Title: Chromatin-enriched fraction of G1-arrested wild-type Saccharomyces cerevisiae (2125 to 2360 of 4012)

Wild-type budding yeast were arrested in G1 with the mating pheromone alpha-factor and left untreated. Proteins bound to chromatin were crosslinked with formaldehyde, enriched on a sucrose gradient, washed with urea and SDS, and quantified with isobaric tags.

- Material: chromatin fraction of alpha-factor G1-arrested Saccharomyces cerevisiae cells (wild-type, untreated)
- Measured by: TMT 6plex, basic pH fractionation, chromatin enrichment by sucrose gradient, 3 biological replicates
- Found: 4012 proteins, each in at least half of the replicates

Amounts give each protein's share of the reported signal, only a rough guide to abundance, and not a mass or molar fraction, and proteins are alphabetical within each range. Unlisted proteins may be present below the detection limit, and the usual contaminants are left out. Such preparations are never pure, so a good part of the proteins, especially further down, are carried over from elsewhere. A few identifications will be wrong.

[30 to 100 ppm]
Gene name	Protein id	Name	Usual location
ABD1	P32783	mRNA cap guanine-N(7) methyltransferase	nucleus
ABZ1	P37254	Aminodeoxychorismate synthase	cytoplasm
ADE13	Q05911	Adenylosuccinate lyase	
AFG2	P32794	ATPase family gene 2 protein	cytoplasm
AIM14	P53109	Probable metalloreductase AIM14	membrane
AIM17	P23180	Probable oxidoreductase AIM17	mitochondrion
AIM2	P39721	Protein AIM2	cytoplasm
AKL1	P38080	Serine/threonine-protein kinase AKL1	
ALB1	P47019	Ribosome biogenesis protein ALB1	cytoplasm and nucleus
ALG8	P40351	Dolichyl pyrophosphate Glc1Man9GlcNAc2 alpha-1,3-glucosyltransferase	endoplasmic reticulum
APC1	P53886	Anaphase-promoting complex subunit 1	nucleus and cytoplasm
ARF3	P40994	ADP-ribosylation factor 3	Golgi
ARL1	P38116	ADP-ribosylation factor-like protein 1	Golgi
ART10	P18634	Arrestin-related trafficking adapter 10	cytoplasm
ASI1	P54074	ERAD-associated E3 ubiquitin-protein ligase ASI1	nucleus
ATG1	P53104	Serine/threonine-protein kinase ATG1	cytoplasm and preautophagosomal structure membrane
ATG2	P53855	Autophagy-related protein 2	preautophagosomal structure membrane and endoplasmic reticulum
ATM1	P40416	Iron-sulfur clusters transporter ATM1, mitochondrial	mitochondrion
ATP17	Q06405	ATP synthase subunit f, mitochondrial	mitochondrion
ATP5	P09457	ATP synthase subunit 5, mitochondrial	mitochondrion
BCK1	Q01389	Serine/threonine-protein kinase BCK1/SLK1/SSP31	cytoplasm
BEM4	P39011	GTPase-GDP dissociation stimulator BEM4	nucleus and cytoplasm
BIO2	P32451	Biotin synthase, mitochondrial	mitochondrion
BNA1	P47096	3-hydroxyanthranilate 3,4-dioxygenase	cytoplasm and nucleus
BNA3	P47039	Probable kynurenine--oxoglutarate transaminase BNA3	cytoplasm and mitochondrion
BNA4	P38169	Kynurenine 3-monooxygenase	mitochondrion
BNI4	P53858	Protein BNI4	
BNI5	P53890	Bud neck protein 5	cytoplasm and bud neck
BNR1	P40450	BNI1-related protein 1	
BOL2	P53082	BolA-like protein 2	cytoplasm and nucleus
BUB1	P41695	Spindle assembly checkpoint serine/threonine-protein kinase BUB1	nucleus and chromosome
BUD32	P53323	EKC/KEOPS complex subunit BUD32	cytoplasm and nucleus
CCH1	P50077	Calcium-channel protein CCH1	cell membrane
CCM1	P48237	Mitochondrial 15S rRNA processing factor CCM1	mitochondrion
CDC23	P16522	Anaphase-promoting complex subunit CDC23	nucleus and chromosome
CDC27	P38042	Anaphase-promoting complex subunit CDC27	cytoplasm and nucleus
CDC34	P14682	Ubiquitin-conjugating enzyme E2-34 kDa	cytoplasm and nucleus
CGI121	Q03705	EKC/KEOPS complex subunit CGI121	nucleus and chromosome
CGR1	P53188	rRNA-processing protein CGR1	nucleus and nucleolus
CHA4	P43634	Activatory protein CHA4	nucleus
CHL1	P22516	ATP-dependent DNA helicase CHL1	nucleus
CIS3	P47001	Cell wall mannoprotein CIS3	secreted and cell wall
CMC2	Q3E7A4	COX assembly mitochondrial protein 2	mitochondrion
CMK1	P27466	Calcium/calmodulin-dependent protein kinase I	
COG6	P53959	Conserved oligomeric Golgi complex subunit 6	Golgi
COY1	P34237	Protein CASP	Golgi
CPR7	P47103	Peptidyl-prolyl cis-trans isomerase CYP7	
CSF1	Q12150	Protein CSF1	cell membrane and endoplasmic reticulum
CUE3	P53137	RQC trigger complex subunit CUE3	cytoplasm
CUL3	P53202	Cullin-3	
DAM1	P53267	DASH complex subunit DAM1	nucleus and cytoplasm
DAS2	Q12084	Putative uridine kinase DAS2	cytoplasm and nucleus
DCP1	Q12517	mRNA-decapping enzyme subunit 1	cytoplasm and p-body
DGR2	P32330	2-deoxy-glucose resistant protein 2	
DMA1	P38823	E3 ubiquitin-protein ligase DMA1	cytoplasm
DNA2	P38859	DNA replication ATP-dependent helicase/nuclease DNA2	nucleus and chromosome
DOA4	P32571	Ubiquitin carboxyl-terminal hydrolase 4	cytoplasm and late endosome membrane
DOT6	P40059	Transcriptional regulatory protein DOT6	nucleus
DSF2	P38213	Protein DSF2	
DUF1	Q99247	DUB-associated factor 1	cytoplasm
DUG1	P43616	Cys-Gly metallodipeptidase DUG1	cytoplasm and mitochondrion
DUS1	P53759	tRNA-dihydrouridine(16/17) synthase [NAD(P)(+)]	
ECM30	Q06673	Protein ECM30	cytoplasm
EDE1	P34216	EH domain-containing and endocytosis protein 1	cytoplasm
EHT1	P38295	Medium-chain fatty acid ethyl ester synthase/esterase 2	
ENT3	P47160	Epsin-3	cytoplasm and Golgi
ERG8	P24521	Phosphomevalonate kinase	cytoplasm
ESA1	Q08649	Histone acetyltransferase ESA1	
EXO70	P19658	Exocyst complex component EXO70	cytoplasmic vesicle and secretory vesicle
EXO84	P38261	Exocyst complex component EXO84	cytoplasmic vesicle and secretory vesicle
FAT1	P38225	Very long-chain fatty acid transport protein	lipid droplet and cell membrane
FET4	P40988	Low-affinity Fe(2+) transport protein	membrane
FKH2	P41813	Fork head protein homolog 2	nucleus and cytoplasm
FMP41	P53889	Oxaloacetate tautomerase FMP41, mitochondrial	mitochondrion
FRE7	Q12333	Ferric/cupric reductase transmembrane component 7	cell membrane
GAL11	P19659	Mediator of RNA polymerase II transcription subunit 15	nucleus
GEA2	P39993	ARF guanine-nucleotide exchange factor 2	cytoplasm and cytosol
GEF1	P37020	Anion/proton exchange transporter GEF1	Golgi and endosome membrane
GFD2	P25370	Good for full DBP5 activity protein 2	
GLO2	Q05584	Hydroxyacylglutathione hydrolase, cytoplasmic isozyme	cytoplasm
GPA2	P10823	Guanine nucleotide-binding protein alpha-2 subunit	cell membrane
GPB1	Q08886	Guanine nucleotide-binding protein subunit beta 1	cytoplasm
GPB2	P39717	Guanine nucleotide-binding protein subunit beta 2	cytoplasm and mitochondrion
GSY2	P27472	Glycogen [starch] synthase isoform 2	cytoplasm and cytosol
HAT2	P39984	Histone acetyltransferase type B subunit 2	cytoplasm and nucleus
HDA3	Q06623	HDA1 complex subunit 3	nucleus
HEH2	Q03281	Inner nuclear membrane protein HEH2	nucleus
HEM13	P11353	Oxygen-dependent coproporphyrinogen-III oxidase	cytoplasm
HEM15	P16622	Ferrochelatase, mitochondrial	mitochondrion
HLR1	Q04429	Protein HLR1	cytoplasm
HMG2	P12684	3-hydroxy-3-methylglutaryl-coenzyme A reductase 2	endoplasmic reticulum and nucleus
HRD3	Q05787	ERAD-associated E3 ubiquitin-protein ligase component HRD3	endoplasmic reticulum
HSP78	P33416	Heat shock protein 78, mitochondrial	mitochondrion
HUL5	P53119	E3 ubiquitin-protein ligase HUL5	cytoplasm and cytosol
IKS1	P47042	Probable serine/threonine-protein kinase IKS1	
IPL1	P38991	Aurora kinase	nucleus and cytoplasm
ITR1	P30605	Myo-inositol transporter 1	cell membrane
IWR1	Q07532	RNA polymerase II nuclear localization protein IWR1	cytoplasm and nucleus
IXR1	P33417	Intrastrand cross-link recognition protein	nucleus
JJJ1	P53863	J protein JJJ1	nucleus
KIP3	P53086	Kinesin-like protein KIP3	cytoplasm and cytoskeleton
KRE28	Q04431	Outer kinetochore KNL1 complex subunit KRE28	nucleus and chromosome
KRE5	P22023	Killer toxin-resistance protein 5	endoplasmic reticulum
LAM4	P38800	Membrane-anchored lipid-binding protein LAM4	endoplasmic reticulum
LAS17	Q12446	Proline-rich protein LAS17	
LDO45	P40218	Lipid droplet organization protein LDO45	endoplasmic reticulum and lipid droplet
LHS1	P36016	Heat shock protein 70 homolog LHS1	endoplasmic reticulum
LRO1	P40345	Phospholipid:diacylglycerol acyltransferase	endoplasmic reticulum and nucleus
MAD2	P40958	Mitotic spindle checkpoint component MAD2	nucleus
MBA1	P38300	Inner membrane mitoribosome receptor MBA1, mitochondrial	mitochondrion
MCA1	Q08601	Metacaspase-1	cytoplasm and nucleus
MDL1	P33310	ATP-dependent permease MDL1, mitochondrial	mitochondrion
MDL2	P33311	ATP-dependent permease MDL2, mitochondrial	mitochondrion
MED1	Q12321	Mediator of RNA polymerase II transcription subunit 1	nucleus
MET2	P08465	Homoserine O-acetyltransferase	cytoplasm
MET30	P39014	F-box protein MET30	cytoplasm and nucleus
MHR1	Q06630	Large ribosomal subunit protein mL67	nucleus and mitochondrion
MIC10	Q96VH5	MICOS complex subunit MIC10	mitochondrion
MIC27	P50945	MICOS complex subunit MIC27	mitochondrion
MMS1	Q06211	E3 ubiquitin-protein ligase linker protein MMS1	nucleus
MOD5	P07884	tRNA dimethylallyltransferase	cytoplasm and mitochondrion
MPD1	Q12404	Protein disulfide-isomerase MPD1	endoplasmic reticulum
MRPL13	Q02204	Large ribosomal subunit protein mL50	mitochondrion
MRPL20	P22354	Large ribosomal subunit protein mL58	mitochondrion
MRPL25	P23369	Large ribosomal subunit protein mL59	mitochondrion
MRPL31	P14063	Large ribosomal subunit protein mL60	mitochondrion
MRPL38	P35996	Large ribosomal subunit protein uL14m	mitochondrion
MRPL6	P32904	Large ribosomal subunit protein uL6m	mitochondrion
MRPS12	P53732	Small ribosomal subunit protein uS12m	mitochondrion
MRPS9	P38120	Small ribosomal subunit protein uS9m	mitochondrion
MRS1	P07266	Mitochondrial RNA-splicing protein MRS1	mitochondrion
MRX12	P47084	MIOREX complex component 12	mitochondrion
MSB3	P48566	GTPase-activating protein GYP3	cytoplasm and bud
MSC7	P38694	Putative aldehyde dehydrogenase-like protein YHR039C	endoplasmic reticulum
MSE1	P48525	Glutamate--tRNA ligase, mitochondrial	mitochondrion
MSK1	P32048	Lysine--tRNA ligase, mitochondrial	mitochondrion
MSS2	P40990	Protein MSS2, mitochondrial	mitochondrion
MSW1	P04803	Tryptophan--tRNA ligase, mitochondrial	mitochondrion
MSY1	P48527	Tyrosine--tRNA ligase, mitochondrial	mitochondrion
MTR3	P48240	Exosome complex component MTR3	cytoplasm and nucleus
NAT3	Q06504	N-terminal acetyltransferase B complex catalytic subunit NAT3	cytoplasm
NCS2	P53923	Cytoplasmic tRNA 2-thiolation protein 2	cytoplasm
NDC80	P40460	Kinetochore protein NDC80	nucleus and chromosome
NIF3	P53081	NGG1-interacting factor 3	mitochondrion
NNT1	Q05874	Protein N-terminal and lysine N-methyltransferase EFM7	cytoplasm
NOT5	Q12514	General negative regulator of transcription subunit 5	cytoplasm and nucleus
NSG2	P53898	Protein NSG2	endoplasmic reticulum
NUF2	P33895	Kinetochore protein NUF2	nucleus and chromosome
NUP85	P46673	Nucleoporin NUP85	nucleus and nuclear pore complex
OPI1	P21957	Transcriptional repressor OPI1	endoplasmic reticulum and nucleus
PAN1	P32521	Actin cytoskeleton-regulatory complex protein PAN1	cell membrane and endosome membrane
PBA1	Q05778	Proteasome chaperone 1	cytoplasm
PBP4	Q07362	Protein PBP4	cytoplasm and nucleus
PBS2	P08018	MAP kinase kinase PBS2	cytoplasm
PEX1	P24004	Peroxisomal ATPase PEX1	cytoplasm and cytosol
PFS2	P42841	Polyadenylation factor subunit 2	nucleus
PHR1	P05066	Deoxyribodipyrimidine photo-lyase, mitochondrial	nucleus and mitochondrion
PMC1	P38929	Calcium-transporting ATPase 2	vacuole
PMD1	P32634	Negative regulator of sporulation PMD1	cytoplasm
POL31	P46957	DNA polymerase delta small subunit	nucleus
PRP22	P24384	Pre-mRNA-splicing factor ATP-dependent RNA helicase PRP22	nucleus
PRP28	P23394	Pre-mRNA-splicing ATP-dependent RNA helicase PRP28	cytoplasm and nucleus
PRP31	P49704	Pre-mRNA-processing factor 31	nucleus
PRS2	P38620	Ribose-phosphate pyrophosphokinase 2	cytoplasm
PRX1	P34227	Peroxiredoxin PRX1, mitochondrial	mitochondrion
PSK2	Q08217	Serine/threonine-protein kinase PSK2	cytoplasm
PTC3	P34221	Protein phosphatase 2C homolog 3	cytoplasm and nucleus
PUN1	Q06991	Protein PUN1	cell membrane
REE1	P40893	Regulation of enolase protein 1	cytoplasm
RFM1	Q12192	Repression factor of MSEs protein 1	nucleus
RGA2	Q06407	Rho-type GTPase-activating protein 2	
RGP1	P16664	Guanine nucleotide exchange factor subunit RGP1	Golgi
RHB1	P25378	GTP-binding protein RHB1	cell membrane
RHO2	P06781	GTP-binding protein RHO2	cell membrane
RRP46	P53256	Exosome complex component RRP46	cytoplasm and nucleus
RRS1	Q08746	Regulator of ribosome biosynthesis	nucleus
RTT101	P47050	Cullin-8	cytoplasm and nucleus
SBE2	P42223	Protein SBE2	Golgi
SEC11	P15367	Signal peptidase complex catalytic subunit SEC11	endoplasmic reticulum
SEC12	P11655	Guanine nucleotide-exchange factor SEC12	endoplasmic reticulum and Golgi
SEC6	P32844	Exocyst complex component SEC6	cytoplasm
SEM1	O94742	26S proteasome complex subunit SEM1	
SET3	P36124	SET domain-containing protein 3	
SGF29	P25554	SAGA complex subunit SGF29	nucleus
SIP5	P40210	Protein SIP5	cytoplasm
SIT4	P20604	Serine/threonine-protein phosphatase PP1-1	cytoplasm
SKG3	Q06315	Protein SKG3	cytoplasm and bud neck
SLF1	Q12034	Protein SLF1	
SLK19	Q08581	Kinetochore protein SLK19	chromosome and centromere
SLX5	P32828	E3 ubiquitin-protein ligase complex SLX5-SLX8 subunit SLX5	nucleus and chromosome
SNU56	Q03782	56 kDa U1 small nuclear ribonucleoprotein component	nucleus
SOP4	P39543	Protein SOP4	endoplasmic reticulum
SRO77	P38163	Lethal(2) giant larvae protein homolog SRO77	
SRP21	P32342	Signal recognition particle subunit SRP21	cytoplasm and nucleus
SSN2	P38931	Mediator of RNA polymerase II transcription subunit 13	nucleus
STP3	Q05937	Zinc finger protein STP3	nucleus
STP4	Q07351	Zinc finger protein STP4	cytoplasm and mitochondrion
SWP1	Q02795	Dolichyl-diphosphooligosaccharide--protein glycosyltransferase subunit SWP1	endoplasmic reticulum
TCO89	Q08921	Target of rapamycin complex 1 subunit TCO89	cell membrane and vacuole
TEA1	P47988	TY1 enhancer activator	nucleus
TES1	P41903	Peroxisomal acyl-coenzyme A thioester hydrolase 1	peroxisome
TFB3	Q03290	RNA polymerase II transcription factor B subunit 3	nucleus
TFB5	Q3E7C1	General transcription and DNA repair factor IIH subunit TFB5	nucleus
TGL3	P40308	Triacylglycerol lipase 3	lipid droplet
TIM17	P39515	Mitochondrial import inner membrane translocase subunit TIM17	mitochondrion
TOA1	P32773	Transcription initiation factor IIA large subunit	cytoplasm and nucleus
TPS1	Q00764	Alpha,alpha-trehalose-phosphate synthase [UDP-forming] 56 kDa subunit	cytoplasm
TRM11	Q12463	tRNA (guanine(10)-N(2))-methyltransferase	cytoplasm
TRP4	P07285	Anthranilate phosphoribosyltransferase	
TSC11	P40061	Target of rapamycin complex 2 subunit TSC11	cell membrane and vacuole
TSL1	P38427	Trehalose synthase complex regulatory subunit TSL1	cytoplasm
TSR3	Q12094	18S rRNA aminocarboxypropyltransferase	cytoplasm and nucleus
UBP13	P38187	Ubiquitin carboxyl-terminal hydrolase 13	
UBP16	Q02863	Ubiquitin carboxyl-terminal hydrolase 16	
UTH1	P36135	Probable secreted beta-glucosidase UTH1	mitochondrion and secreted
VPS35	P34110	Vacuolar protein sorting-associated protein 35	membrane
XPT1	P47165	Xanthine phosphoribosyltransferase 1	cytoplasm
YAP1802	P53309	Clathrin coat assembly protein AP180B	bud and bud neck
YBR225W	P38321	Uncharacterized protein YBR225W	
YEL043W	P32618	Uncharacterized protein YEL043W	
YGR017W	P53210	Uncharacterized protein YGR017W	
YGR237C	P50089	Uncharacterized protein YGR237C	
YGR266W	P53326	Uncharacterized protein YGR266W	
YIL161W	P40449	Uncharacterized protein YIL161W	
YLH47	Q06493	LETM1 domain-containing protein YLH47, mitochondrial	mitochondrion
YLR225C	Q05948	Uncharacterized SVF1-like protein YLR225C	cytoplasm
YML096W	Q04489	Asparagine synthetase domain-containing protein YML096W	cytoplasm
YMR226C	Q05016	NADP-dependent 3-hydroxy acid dehydrogenase	cytoplasm and nucleus
YNG1	Q08465	Protein YNG1	nucleus
YOR283W	Q12040	Broad-specificity phosphatase YOR283W	cytoplasm and nucleus
YPD1	Q07688	Phosphorelay intermediate protein YPD1	cytoplasm and nucleus
YPK2	P18961	Serine/threonine-protein kinase YPK2/YKR2	cytoplasm
YPK9	Q12697	Vacuolar cation-transporting ATPase YPK9	vacuole
YPL150W	Q12152	Putative serine/threonine-protein kinase YPL150W	
YPR098C	Q06089	Uncharacterized mitochondrial outer membrane protein YPR098C	mitochondrion
ZIP1	P31111	Synaptonemal complex protein ZIP1	nucleus and chromosome